== HexCer 18:2;O2/22:0;O ==

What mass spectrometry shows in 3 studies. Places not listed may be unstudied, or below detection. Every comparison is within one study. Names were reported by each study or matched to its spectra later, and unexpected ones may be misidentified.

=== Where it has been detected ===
- superior frontal white matter (Homo sapiens)  1 study
- superior parietal white matter (Homo sapiens)  1 study
- brain (Mesocricetus auratus)  1 study
- aerial parts (Oryza sativa)  1 study
- aerial parts (Solanum melongena)  1 study

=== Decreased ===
- FTD with GRN mutation vs controls, in postmortem superior frontal white matter of human brain: 4.5-fold (n=6)